== ispH (4-hydroxy-3-methylbut-2-enyl diphosphate reductase) in Proteus mirabilis [B4F2T8] ==

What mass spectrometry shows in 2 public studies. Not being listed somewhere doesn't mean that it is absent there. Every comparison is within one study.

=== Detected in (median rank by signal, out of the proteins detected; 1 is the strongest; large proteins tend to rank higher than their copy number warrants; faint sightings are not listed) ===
• biofilm (Proteus mirabilis with Escherichia coli) [rank 1400 of 5300 (1 study)]
• cultured cells [rank 810 of 1700 (1 study)]
• biofilm (Proteus mirabilis with Escherichia coli with Enterococcus faecalis) [rank 1600 of 5700 (1 study)]
• biofilm (Proteus mirabilis with Enterococcus faecalis) [rank 1600 of 5000 (1 study)]